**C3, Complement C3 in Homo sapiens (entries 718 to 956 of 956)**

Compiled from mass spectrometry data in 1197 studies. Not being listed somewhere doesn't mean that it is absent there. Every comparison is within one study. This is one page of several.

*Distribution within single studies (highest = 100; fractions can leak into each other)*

HCC2157 cells 100, HCC1937 cells 41, MDA-MB-231 cells 31, MDA-MB-468 cells 25, down to SUM185PE cells 19
hepatocytes 100, Kupffer cells 18, hepatic stellate cells 3, liver sinusoidal endothelial cells 1
stratum corneum 100, subcutis 97, dermis 20, epidermis 12
COG-LL-355h cells 100, COG-LL-394h cells 86, TMD5 cells 59, MN-60 cells 52, down to MOLT-14 cells 8
SU.86.86 cells 100
articular cartilage superficial zone 100, articular cartilage deep zone 34, articular cartilage middle zone 19
white adipose tissue 100, stromal vascular fraction 48, adipocytes 10
HepG2 cells 100, Hep3B cells 46, SNU-387 cells 26, PLC/PRF/5 cells 18, down to HLE cells 4
A431 cells 100, Jurkat cells 20, K562 cells 19, SK-MEL-2 cells 13, down to NCI-H1975 cells 12
SW1990 cells 100, Panc 10.05 cells 71, AsPC-1 cells 19, PANC-1 cells 14
HepG2 cells 100, Jurkat cells 6, K562 cells 2, GAMG cells 1, down to HEK293 cells 1
HepG2 cells 100, Hep3B cells 46, SNU-387 cells 25, PH5CM-LTb1 cells 19, down to HLE cells 4
NCI-H1437 cells culture medium 100, NCI-H23 cells culture medium 17, NCI-H1975 cells culture medium 13
fractions of blood plasma: whole 100, extracellular vesicles 87, depleted of abundant proteins 49
GIN31 cells membranes 100, astrocytes membranes 71, GIN8 cells membranes 57, GIN28 cells membranes 24
NIH:OVCAR-3 cells 100, OVSAHO cells 98, SK-OV-3 cells 73, CaOV3 cells 57, down to A2780 cells 20
gastric tumor stroma 100, gastric tumor tissue immune cells 38, gastric tumor tissue 29
blood plasma 100, dermal interstitial fluid 75, red blood cells 1
fractions of aorta: anion exchange early peak 100, anion exchange late peak 86, whole extract 46
fractions of MDA-MB-231 cells: large extracellular vesicles 100, small extracellular vesicles 63, motile vesicles 12, blebbisomes 3

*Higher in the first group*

bleomycin (60 ug/mL, 72 h) vs DMSO control [human A549 lung adenocarcinoma cells]: 1.9× (n=5)
nsp15 H235A EndoU mutant vs wild-type SARS-CoV-2 (72 h) [human stem cell-derived lung alveolar type II epithelial cells]: 3.3× (n=3)
nsp15 K290A EndoU mutant vs wild-type SARS-CoV-2 (72 h) [human stem cell-derived lung alveolar type II epithelial cells]: 4× (n=3)
term vs second trimester gestation [extracellular vesicles isolated from human amniotic fluid]: 3.7× (n=6)
Alzheimer's disease vs age-matched controls [angular gyrus of human brain, sarkosyl-insoluble fraction]: 1.7× (n=44)
severe calcific aortic stenosis vs non-stenotic controls [aortic valve tissue from human patients]: 1.9× (n=9)
Crohn's disease affected area vs control [ascending colon biopsies from pediatric patients]: 2.3× (n=32)
ulcerative colitis affected area vs control [ascending colon biopsies from pediatric patients]: 2× (n=30)
SARS-CoV-2 infection vs mock [primary human brain astrocytes cultured from healthy cortical tissue]: 1.7× (n=3)
HIV-1 and SARS-CoV-2 co-infection vs mock [primary human brain astrocytes cultured from healthy cortical tissue]: 2× (n=3)
adipogenic differentiation (14 days) vs undifferentiated [human bone marrow-derived mesenchymal stromal cells expanded in culture]: 5.8× (n=5)
SARS-CoV infection vs mock, both vehicle-treated [primary normal human bronchial epithelial cells (NHBE) grown in culture]: 2.7× (n=6)
SARS-CoV-2 infection vs mock, both vehicle-treated [primary normal human bronchial epithelial cells (NHBE) grown in culture]: 6.6× (n=6)
TNFa-mix vs untreated [human Caco-2 cells]: quantified only in TNFa-mix (n=6)
ancestral SARS-CoV-2 (7 days) vs UV-inactivated ancestral virus [human Calu-3 lung adenocarcinoma cells]: 1.7× (n=3)
ancestral SARS-CoV-2 (7 days) vs not infected [human Calu-3 lung adenocarcinoma cells]: 1.8× (n=3)
alpha variant SARS-CoV-2 (7 days) vs not infected [human Calu-3 lung adenocarcinoma cells]: 1.9× (n=3)
tazemetostat vs DMSO, wild-type HIV-1 infection [human CD4+ T cells infected in vitro with wild-type HIV-1]: 1.7× (n=6)
subarachnoid hemorrhage vs control [cerebrospinal fluid from human patients]: 2.1× (n=4)
colorectal cancer vs adenoma [colorectal carcinoma tissue vs colorectal adenoma tissue]: 1.5× (n=30)
wild-type anastellin (30 µM, 24 h) vs untreated [conditioned basal media from primary human coronary artery smooth muscle cells]: 2.1× (n=3)
L37AY40A mutant anastellin (30 µM, 24 h) vs untreated [conditioned basal media from primary human coronary artery smooth muscle cells]: 4.5× (n=3)
covalent PIN1 inhibitor CL41 vs DMSO [cultured human cells]: 1.6× (n=2)
covalent PIN1 inhibitor CL71 vs DMSO [cultured human cells]: 1.3× (n=2)
covalent PIN1 inhibitor CL74 vs DMSO [cultured human cells]: 1.5× (n=2)
STM METTL3 inhibitor vs DMSO [secreted proteins in conditioned medium of cultured human cells]: 1.8× (n=4)
conversion into adipocyte-like cells vs non-converted fibroblasts [normal human dermal fibroblasts cultured in vitro]: 2.1× (n=6)
normal human serum vs heat-inactivated human serum [purified Chlamydia trachomatis L2 elementary bodies after incubation with human serum]: 160× (n=3)
toxic epidermal necrolysis vs healthy skin [pan-cytokeratin-positive keratinocytes laser-microdissected from FFPE skin biopsies of people]: 3.1× (n=5)
doxycycline-induced EWSR1-FLI1 knockdown vs untreated [human EW-7 Ewing sarcoma cells with doxycycline-inducible EWSR1-FLI1 shRNA]: 1.6× (n=3)
colorectal cancer vs no lesion [stool from people with a positive fecal immunochemical test]: 2.3× (n=46)
cerebral amyloid angiopathy vs non-demented controls (Braak 0-3) [frontal cortex tissue homogenates from human donors]: 1.5× (n=5)
hydrocortisone (2.75 µM, 48 h) vs vehicle [human H1944 lung adenocarcinoma cells grown after hormone deprivation]: 2.9× (n=3)
IL-1β vs vehicle control [culture medium of human HaCaT keratinocytes]: 7.8× (n=5)
USP18 knockout vs wild type, both treated with IFN [human HAP1 cells]: quantified only in KO + IFN (n=3)
gefitinib-resistant HCC827/GR vs parental HCC827 [human HCC827 lung adenocarcinoma cells]: 4.5× (n=3)
testosterone, follistatin and myokine cocktail combined vs untreated [human embryonic stem cell-derived skeletal muscle myotubes (GENEA016 line) differentiated in culture]: 10× (n=3)
follistatin vs untreated [human embryonic stem cell-derived skeletal muscle myotubes (GENEA016 line) differentiated in culture]: 6.5× (n=3)
vaccinia virus 12 h vs 18 h mock [human HFFF-TERT fibroblasts]: 1.5× (n=3)
vaccinia virus 18 h vs 18 h mock [human HFFF-TERT fibroblasts]: 1.4× (n=3)
MVA infection (18 h) vs mock-infected [human HFFF-TERT telomerase-immortalised foreskin fibroblasts]: 2.1× (n=2)
MVA infection with cytosine arabinoside (18 h) vs mock-infected [human HFFF-TERT telomerase-immortalised foreskin fibroblasts]: 2.1× (n=2)
hydrogen peroxide (2 h, lysed 24 h later) vs untreated [proliferative early-passage human IMR90 lung fibroblasts]: 1.7× (n=3)
Ngn2-induced neurons (18 days) vs hiPSCs [human hiPSC-derived Ngn2-induced neurons vs human hiPSCs]: 85× (n=2)
day 1 vs day 0 of neuronal differentiation [H9 human embryonic stem cells differentiating into induced neurons by NGN2 induction]: 1.6× (n=2)
day 8 vs day 0 of neuronal differentiation [H9 human embryonic stem cells differentiating into induced neurons by NGN2 induction]: 2× (n=2)
day 10 vs day 0 of neuronal differentiation [H9 human embryonic stem cells differentiating into induced neurons by NGN2 induction]: 1.6× (n=2)
aneurysm tissue without thrombus vs control aorta [infrarenal abdominal aorta tissue from human adults]: 2× (n=5)
Crohn's disease vs healthy control [intestinal biopsies (ileum or colon) from newly diagnosed, treatment-naive patients and healthy controls]: 2.1× (n=67)
TNFα and IL-1β stimulation (7 days) vs unstimulated [small extracellular vesicles from the supernatant of human iPSC-derived astrocytes]: quantified only in TNFα+IL-1β D7 (n=5)
day 4 of differentiation vs day 0 iPSCs [human Ff-I01 iPSCs differentiated into hepatocyte-like cells in 2D culture]: 2× (n=2)
day 7 of differentiation vs day 0 iPSCs [human Ff-I01 iPSCs differentiated into hepatocyte-like cells in 2D culture]: 1.7× (n=3)
day 9 of differentiation vs day 0 iPSCs [human Ff-I01 iPSCs differentiated into hepatocyte-like cells in 2D culture]: 1.4× (n=3)
day 11 of differentiation vs day 0 iPSCs [human Ff-I01 iPSCs differentiated into hepatocyte-like cells in 2D culture]: 1.4× (n=3); this study has 3 more such comparisons
pitavastatin (24 h) vs DMSO, in BRAF-inhibitor resistant cells [human K029A melanoma cells]: 2.8× (n=3)
chronic BRAF-inhibitor resistant vs parental, both DMSO-treated [human K029A melanoma cells]: 1.4× (n=3)
pitavastatin (24 h) vs DMSO, in LacZ-expressing cells [chronically BRAF-inhibitor adapted human K029A melanoma cells]: 2× (n=3)
ATP6V1E1 knockdown vs non-targeting control [lysosomes isolated by Lyso-IP from human K562 CRISPRi cells (total lysosomal extract)]: 3.2× (n=3)
LIN28A overexpression vs empty vector [human K562 cells stably transduced with a lentiviral vector]: 1.3× (n=3)
compound T (48 h) vs DMSO [human LNCaP cells]: 5.4× (n=3)
fibrotic uninvolved airways vs non-fibrotic control airways [airway cells laser-microdissected from human lung tissue sections]: 2.2× (n=6)
fibrotic honeycomb airways vs non-fibrotic control airways [airway cells laser-microdissected from human lung tissue sections]: 3.9× (n=6)
TGF-β1 (10 days) vs untreated [human MCF10A cells]: 2.4× (n=2)
long-term estrogen-deprived (LTED) cells in their own estrogen-free medium vs parental cells in normal medium [human MCF7 breast cancer cells]: 2.8× (n=3)
cisplatin-resistant vs cisplatin-sensitive [human MDA-MB-231 triple-negative breast cancer cells]: 1.7× (n=3)
cisplatin-resistant vs cisplatin-sensitive [human MDA-MB-231 triple-negative breast cancer cells]: 1.6× (n=3)
palbociclib (7 days) vs DMSO [serum-free culture medium of human MDA-MB-231 breast cancer cells]: 1.4× (n=3)
day 2 vs day 0 of adipogenic induction, no inhibitor [human mesenchymal stem cells during induced adipogenic differentiation]: 3.9× (n=3)
JPH203 plus MK-2206 vs JPH203 alone [human MIA PaCa-2 pancreatic cancer cells]: 1.4× (n=3)
MMP15 siRNA vs control siRNA [conditioned medium of human MIA PaCa-2 cells]: 2.9× (n=3)
E14 (1 µM, 18 h) vs DMSO [human MM.1S multiple myeloma cells]: 1.9× (n=4)
BCL2 inhibitor (72 h) vs DMSO [human high-grade serous ovarian cancer cells]: 3.2× (n=3)
wheldone (1 µM, 24 h) vs DMSO [human OVCAR3 ovarian cancer cells]: 1.5× (n=3)
RMC-7977 (168 h) vs DMSO [human PANC-1 pancreatic cancer cells]: 2× (n=3)
pancreatic ductal adenocarcinoma vs normal [formalin-fixed paraffin-embedded pancreas tissue from people]: 3.4× (n=9)
500 nM brequinar (7 days) vs DMSO [human PaTu-8902 pancreatic cancer cells]: 1.8× (n=3)
5 uM brequinar (7 days) vs DMSO [human PaTu-8902 pancreatic cancer cells]: 2.6× (n=3)
long-term zinc treatment vs untreated [human PC-3 prostate cancer cells]: 2.8× (n=3)
IL-1β priming vs unprimed [conditioned medium of placenta-derived mesenchymal stromal cells from human donors]: 2.5× (n=3)
day 18 vs day 0 of neuronal induction, 2D culture [human ReNcell neural stem cells differentiated into neurons]: 1.7× (n=2)
day 3 vs day 0 of neuronal induction, 3D culture [human ReNcell neural stem cells differentiated into neurons]: 2.2× (n=2)
day 8 vs day 0 of neuronal induction, 3D culture [human ReNcell neural stem cells differentiated into neurons]: 2.6× (n=2)
day 18 vs day 0 of neuronal induction, 3D culture [human ReNcell neural stem cells differentiated into neurons]: 2.8× (n=2)
2 days after wounding vs 1 day after wounding [full-thickness skin biopsies from leg wounds of healthy older adults]: 1.5× (n=14)
7 days after wounding vs 1 day after wounding [full-thickness skin biopsies from leg wounds of healthy older adults]: 1.7× (n=14)
primary ciliary dyskinesia vs cystic fibrosis before therapy [sputum of adults and adolescents]: 1.7× (n=29)
primary ciliary dyskinesia vs cystic fibrosis on elexacaftor/tezacaftor/ivacaftor therapy [sputum of adults and adolescents]: 1.6× (n=29)
hypoxia vs normoxia, both at pH 7.4 [human SW1222 colorectal cancer cells]: 2.4× (n=3)
hypoxia vs normoxia, both at pH 6.4 [human SW1222 colorectal cancer cells]: 2.2× (n=3)
SW620 vs SW480 cells [human SW620 colorectal adenocarcinoma cells vs human SW480 colorectal adenocarcinoma cells]: 1.4× (n=3)
40 nM bis-HTE-dd-cGAMP for 18 h vs untreated [human THP-1 monocytic cells]: 1.6× (n=4)
MVA infection (12 h) vs mock-infected (12 h) [PMA-differentiated human THP-1 macrophages]: 1.9× (n=2)
MVA infection with cytosine arabinoside (12 h) vs mock-infected (12 h) [PMA-differentiated human THP-1 macrophages]: 1.9× (n=2)
CKD stage 3 vs healthy controls [urine of adult people]: 18× (n=6)
CKD stage 5 vs healthy controls [urine of adult people]: 100× (n=6)
CKD stage 5 vs CKD stage 1 [urine of adult people]: 37× (n=9)
recipients 4 weeks after transplantation vs donors before transplantation [urine of people in living kidney transplantation]: 9.4× (n=23)
reconditioning with whole blood vs decellularized [tissue-engineered human veins]: 4.5× (n=15)
proliferative diabetic retinopathy vs idiopathic epiretinal membrane [vitreous humor of patients undergoing vitrectomy, depleted of abundant proteins]: 1.6× (n=4)
aging vs control [human WI-38 fibroblast cells]: 3.2×

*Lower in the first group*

22Rv1 prostate cancer cells vs benign RWPE-1 cells, both in MEM [human 22Rv1 prostate cancer cells vs human RWPE-1 benign prostate epithelial cells]: 3.1× (n=3)
influenza A virus infection (18 h) vs mock [human A549 cells]: 2× (n=3)
adrenocortical tumour vs normal adrenal tissue [adrenal gland tissue from children]: 2.4× (n=32)
osteogenic induction for 14 days vs growth medium (day 0), mock control cells [human ASC/TERT1 adipose-derived mesenchymal stem cells carrying an empty vector]: 2.9× (n=3)
osteogenic induction for 14 days vs growth medium (day 0), control shRNA cells [human ASC/TERT1 adipose-derived mesenchymal stem cells carrying a control shRNA vector]: 4.1× (n=3)
EBV infection (4 days) vs uninfected [primary B cells isolated from human peripheral blood and cultured]: 2.3× (n=3)
EBV infection (7 days) vs uninfected [primary B cells isolated from human peripheral blood and cultured]: 2.9× (n=3)
EBV infection (14 days) vs uninfected [primary B cells isolated from human peripheral blood and cultured]: 2× (n=3)
7 days storage vs immediate processing, citrate tube [large extracellular vesicles isolated from blood plasma of healthy adults]: 3.7× (n=3)
triple-negative breast tumor vs matched adjacent non-tumor tissue [surgically resected breast tissue from patients with triple-negative breast cancer]: 4× (n=9)
ulipristal acetate (12 weeks) vs before treatment [laser-capture microdissected lobular epithelium and peri-lobular stroma from breast tissue of premenopausal women]: 2× (n=4)
DZNep vs vehicle, SARS-CoV-2 infected [primary normal human bronchial epithelial cells (NHBE) grown in culture]: 2.2× (n=6)
BT-549 triple-negative breast cancer cells vs non-tumorigenic MCF-10A cells [human BT-549 breast cancer cells vs human MCF-10A breast epithelial cells]: 7.7× (n=9)
ERRα shRNA knockdown vs control shRNA [human Caki-1 clear cell renal carcinoma cells]: 1.9× (n=3)
primary colorectal cancer tumour vs normal colon tissue [formalin-fixed paraffin-embedded tissue from colorectal cancer patients]: 1.7× (n=16)
primary colorectal carcinoma vs normal adjacent mucosa [colon tissue of patients with metastatic colorectal cancer]: 2.4× (n=4)
colorectal cancer tumor vs adjacent normal tissue [colon tissue from colorectal cancer patients]: 1.6× (n=45)
100 µM vemurafenib vs DMSO control (1 h) [cultured human dermal microvascular endothelial cells from foreskin]: 1.8× (n=3)
HSV-1 infection 36 h vs 0 h [human gingival fibroblasts cultured in vitro]: 2× (n=3)
HSV-1 infection 48 h vs 0 h [human gingival fibroblasts cultured in vitro]: 2.3× (n=3)
HSV-1 infection 72 h vs 0 h [human gingival fibroblasts cultured in vitro]: 1.7× (n=3)
EGFR L858R vs GFP, both with wild-type p53 [serum-free conditioned medium of human HBEC3-KT bronchial epithelial cells]: 1.4× (n=3)
EGFR L858R with dominant-negative p53 C-terminal fragment vs GFP with wild-type p53 [serum-free conditioned medium of human HBEC3-KT bronchial epithelial cells]: 1.5× (n=3)
PNPLA3-I148M vs wild-type PNPLA3 [human Hep3B hepatoma cells with endogenous PNPLA3 (HiBiT-tagged)]: 1.6× (n=8)
PNPLA3-I148M vs wild-type PNPLA3, both treated with oleic acid for 16 h [human Hep3B hepatoma cells with endogenous PNPLA3 (HiBiT-tagged)]: 1.6× (n=8)
5 µM tebufenpyrad vs DMSO control, 24 h [differentiated human HepaRG liver cells]: 3.8× (n=3)
10 µM tebufenpyrad vs DMSO control, 24 h [differentiated human HepaRG liver cells]: 4.3× (n=3)
10 µM tebufenpyrad vs DMSO, 24 h [differentiated human HepaRG liver cells]: 4× (n=3)
5 µM tebufenpyrad (24 h) vs DMSO solvent control [culture medium of differentiated human HepaRG cells]: 3.6× (n=3)
10 µM tebufenpyrad (24 h) vs DMSO solvent control [culture medium of differentiated human HepaRG cells]: 12× (n=3)
10 µM tebufenpyrad vs DMSO solvent control, 4 h [culture medium of differentiated human HepaRG cells]: 2.8× (n=3)
10 µM tebufenpyrad vs DMSO solvent control, 8 h [culture medium of differentiated human HepaRG cells]: 2.6× (n=3)
10 µM tebufenpyrad vs DMSO solvent control, 24 h [culture medium of differentiated human HepaRG cells]: 5.8× (n=3)
serum-free substitute vs fetal bovine serum at seeding, 2 weeks culture [3D spheroids of primary human hepatocytes]: 1.6× (n=4)
serum-free substitute vs fetal bovine serum at seeding, 3 weeks culture [3D spheroids of primary human hepatocytes]: 1.7× (n=4)
acetaminophen plus interleukin-6 vs interleukin-6 alone [human HepG2 hepatoma cells]: 1.6× (n=3)
diclofenac plus interleukin-6 vs interleukin-6 alone [human HepG2 hepatoma cells]: 2.1× (n=3)
diclofenac vs DMSO vehicle [human HepG2 hepatoma cells]: 1.9× (n=3)
PRMT6 knockout vs none, both in JMJD5 knockout cells [human HepG2 cells]: 1.7× (n=3)
MERS-CoV infection (24 h) vs mock [human Huh7 hepatoma cells]: 2× (n=3)
5 uM alpha-amanitin (24 h) vs DMSO control [secretome (conditioned medium) of human Huh-7 cells]: 2.6× (n=2)
10 µM DUBTAC A1 (48 h) vs DMSO [human Huh7 cells]: 2.1× (n=3)
Zika virus infection vs mock, in empty-vector control cells [human Huh7.5 hepatoma cells transduced with lentivirus]: 9.3× (n=4)
Inflachromene (5 days) vs untreated [proliferative early-passage human IMR90 lung fibroblasts]: 7.7× (n=3)
iPSC 201B7 vs parental dermal fibroblasts [human induced pluripotent stem cells 201B7 vs human dermal fibroblasts HDF1388 in culture]: quantified only in Fibroblasts (n=3)
activation for 18 h vs unstimulated [human Jurkat T cells]: 1.7× (n=3)
pitavastatin plus GGPP vs pitavastatin alone, in BRAF-inhibitor resistant cells [human K029A melanoma cells]: 3.6× (n=3)
differentiation day 1 (24 h) vs proliferating myoblasts (day -1) [immortalized human KM155C25 skeletal muscle satellite cells]: 1.5× (n=3)
differentiation day 2 (48 h) vs proliferating myoblasts (day -1) [immortalized human KM155C25 skeletal muscle satellite cells]: 1.9× (n=3)
differentiation day 3 (72 h) vs proliferating myoblasts (day -1) [immortalized human KM155C25 skeletal muscle satellite cells]: 2.1× (n=3)
differentiation day 4 (96 h) vs proliferating myoblasts (day -1) [immortalized human KM155C25 skeletal muscle satellite cells]: 2.5× (n=3)
alcohol-related cirrhosis vs healthy liver [RIPA-soluble protein fraction of human liver tissue]: 1.5× (n=11)
LNCaP prostate cancer cells vs benign RWPE-1 cells, both in MEM [human LNCaP prostate cancer cells vs human RWPE-1 benign prostate epithelial cells]: 2.7× (n=3)
lung adenocarcinoma vs matched adjacent normal lung [surgically resected lung tissue from lung adenocarcinoma patients]: 2× (n=22)
lung tumor vs normal tumor-adjacent tissue [lung tissue of non-small cell lung cancer patients]: 1.9× (n=25)
squamous cell carcinoma vs adenocarcinoma [primary non-small cell lung tumours from patients]: 2× (n=24)
coculture with M1B26 cells (bulk red cells) vs MCF10A cells alone [FACS-sorted red-labelled human MCF10A breast epithelial cells]: 1.5× (n=5)
co-culture with neural progenitor cells vs spheroids alone [human MCF-7 breast cancer cells FACS-sorted from 3D spheroids]: 3× (n=4)
TR-57 (150 nM, 48 h) vs DMSO vehicle [human MDA-MB-231 triple-negative breast cancer cells]: 3.4× (n=11)
MDA-MB-231 triple-negative breast cancer cells vs non-tumorigenic MCF-10A cells [human MDA-MB-231 breast cancer cells vs human MCF-10A breast epithelial cells]: 6.3× (n=9)
formalin-fixed paraffin-embedded vs fresh frozen preservation [WHO grade I meningioma tumour tissue from patients]: 2× (n=8)
IGF1 supplementation vs none, day 10 of differentiation [primary human myotubes differentiated in culture from skeletal muscle myoblasts in serum-free medium]: 6.9× (n=4)
late-stage vs early-stage model [bioprinted 3D vascularized placenta barrier tissue models made from primary human trophoblasts and stroma cells]: 1.7× (n=3)
12 h after enzymatic dissociation vs undissociated monolayer [human induced pluripotent stem cell-derived retinal pigment epithelium monolayers]: 1.5× (n=3)
48 h after enzymatic dissociation vs undissociated monolayer [human induced pluripotent stem cell-derived retinal pigment epithelium monolayers]: 1.5× (n=3)
10 µM TBBPA vs DMSO (4 days) [in vitro differentiated human SGBS adipocytes]: 3.5× (n=4)
10 µM TCBPA vs DMSO (4 days) [in vitro differentiated human SGBS adipocytes]: 3× (n=4)
10 µM TBBPA vs DMSO (8 days) [in vitro differentiated human SGBS adipocytes]: 7.6× (n=4)
10 µM TBBPS vs DMSO (8 days) [in vitro differentiated human SGBS adipocytes]: 1.8× (n=4)
10 µM TCBPA vs DMSO (8 days) [in vitro differentiated human SGBS adipocytes]: 7.7× (n=4)
differentiation for 10 days vs undifferentiated, wild type [human SH-SY5Y neuroblastoma cells]: 3.9× (n=3)
psoriatic lesional skin vs healthy skin [skin biopsies of human volunteers and psoriasis patients]: 2× (n=5)
abrocitinib 4 weeks vs before treatment, lesional skin [skin tape strips from adults with moderate-to-severe atopic dermatitis, abrocitinib arm]: 3.5× (n=11)
MZ1-resistant vs parental [human SUM159 breast cancer cells]: 6.2× (n=4)
TNF plus cycloheximide (4 h) vs before treatment [culture supernatant of human THP-1 cells]: 1.5× (n=4)
TNF plus cycloheximide (24 h) vs before treatment [culture supernatant of human THP-1 cells]: 2.4× (n=4)
TBXT-inhibiting DARPin D4 vs control DARPin E3_5, both with IGFBP3 knockout [human UM-Chor1 chordoma cells expressing Cas9]: quantified only in IGFBP3 KO (n=3)
100 mM ethanol for 48 h vs untreated [human VL-17A cells (HepG2 derivative overexpressing alcohol dehydrogenase and CYP2E1)]: 2.3× (n=5)
GRASP55 knockout vs wild type [secreted proteins in culture medium of human WI-26 fibroblasts]: 2.6× (n=4)

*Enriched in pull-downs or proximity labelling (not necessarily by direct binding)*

streptolysin O pull-down vs GFP pull-down [pooled human plasma affinity-enriched on Strep-Tactin resin with a tagged bait]: 9.4× (n=3, technical repeats)
streptolysin O pull-down vs GFP pull-down, 50% plasma [pooled human plasma affinity-enriched on Strep-Tactin resin with a tagged bait]: 4.4× (n=3, technical repeats)
streptolysin O pull-down vs C5a peptidase pull-down, 50% plasma [pooled human plasma affinity-enriched on Strep-Tactin resin with a tagged bait]: 2.7× (n=3, technical repeats)
streptolysin O pull-down vs GFP pull-down, undiluted plasma [pooled human plasma affinity-enriched on Strep-Tactin resin with a tagged bait]: 10× (n=3, technical repeats)
streptolysin O pull-down vs GFP alone, undiluted plasma [Strep-Tactin pull-downs from pooled human blood plasma]: 7.9× (n=3, technical repeats)
C5a peptidase pull-down vs GFP alone, undiluted plasma [Strep-Tactin pull-downs from pooled human blood plasma]: 6.4× (n=3, technical repeats)
streptolysin O pull-down vs GFP alone, plasma diluted to 50% [Strep-Tactin pull-downs from pooled human blood plasma]: 2.5× (n=3, technical repeats)
IL-12alpha co-IP vs empty vector, both UV-irradiated [co-immunoprecipitates from transfected human cells]: 6.5× (n=3)
IL-23alpha co-IP vs empty vector, both UV-irradiated [co-immunoprecipitates from transfected human cells]: 5.2× (n=3)

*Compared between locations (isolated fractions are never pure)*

primary adipocytes vs stromal vascular fraction [Homo sapiens]: 4.8× lower (n=7)
anion exchange late peak vs protein extract [guanidine-HCl extracts of thoracic aortic aneurysm tissue from patients]: 1.8× higher (n=3)
anion exchange early peak vs protein extract [guanidine-HCl extracts of thoracic aortic aneurysm tissue from patients]: 2.2× higher (n=3)
EV-rich SEC fraction vs bulk protein SEC fraction [Homo sapiens ascites]: 6× lower (n=12)
blood outgrowth endothelial cells vs umbilical vein endothelial cells, both untreated [Homo sapiens]: 2.5× higher (n=3)
density fraction 4 (endo-lysosomal-enriched EVs) vs fraction 1 (plasma membrane-enriched EVs) [extracellular vesicles isolated by density gradient from postmortem brain tissue of individuals with Alzheimer's disease]: 2.2× lower (n=8)
density fraction 8 vs fraction 1 [extracellular vesicles isolated by density gradient from postmortem brain tissue of individuals with Alzheimer's disease]: 2.7× lower (n=5)
immune-enriched vs tumor-enriched cellular neighborhood [archival FFPE triple-negative breast cancer tissue, laser-microdissected cellular neighborhoods]: 3.5× higher (n=4)
P1 subpopulation vs unfractionated bulk sEVs [Homo sapiens cardiac progenitor cells extracellular vesicles]: 1.7× lower (n=4)
nucleus vs cytosol, resting cells [Homo sapiens CD4+ T cells]: 2.1× higher (n=3)
artery vs adjacent parenchyma, non-demented control [Homo sapiens]: 3.2× higher (n=4)
FOXJ1-positive vs FOXJ1-negative epithelium [laser-microdissected epithelial cells from human fallopian tube lesions and high-grade serous carcinoma]: 1.6× lower (n=25)
fibroblastic foci vs IPF alveoli [laser-capture microdissected formalin-fixed lung tissue from humans]: 1.5× higher (n=12)
tumor cell regions vs cancer-associated fibroblast regions [Homo sapiens]: 3.5× lower (n=3)
plasma membrane vs crude membrane in hCMEC/D3 cells [Homo sapiens hCMEC/D3 cells]: 1.6× lower (n=3)
hepatic stellate cells vs hepatocytes [Homo sapiens]: 35× lower (n=3)
HepG2 cells vs PH5CH hepatocytes [Homo sapiens]: 6.7× higher (n=3)
HLE cells vs PH5CH hepatocytes [Homo sapiens]: 3.6× lower (n=3)
KURAMOCHI vs OVSAHO cells [Homo sapiens]: 2.8× lower (n=6)
KURAMOCHI vs NIHOVCAR3 cells [Homo sapiens]: 2.9× lower (n=6)
KURAMOCHI vs CAOV3 cells [Homo sapiens]: 1.8× lower (n=6)
liver sinusoidal endothelial cells vs hepatocytes [Homo sapiens]: 400× lower (n=3)
MoVes vs small EVs [extracellular vesicles from human MDA-MB-231 breast cancer cells]: 5.1× lower (n=3)
stroma vs tumor epithelium [Homo sapiens]: 6.2× higher (n=15)
red blood cells vs dermal interstitial fluid [Homo sapiens]: 110× lower (n=5)
skull vs vertebra [Homo sapiens]: 1.5× higher (n=15)
tumor cell compartment vs stroma compartment, primary tumor [Homo sapiens]: 20× lower (n=12)
subacromial bursa vs supraspinatus tendon [Homo sapiens]: 2.4× lower (n=7)
synovial fluid vs blood plasma [Homo sapiens]: 1.7× lower (n=9)
whole adipose tissue vs stromal vascular fraction [Homo sapiens]: 2.2× higher (n=7)

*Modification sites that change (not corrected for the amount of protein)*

K722 ubiquitylation (GlyGly on lysine) (P01024): atrial fibrillation vs sinus rhythm [left atrial appendage tissue of patients undergoing cardiac valve surgery]: 1.6× lower (n=3)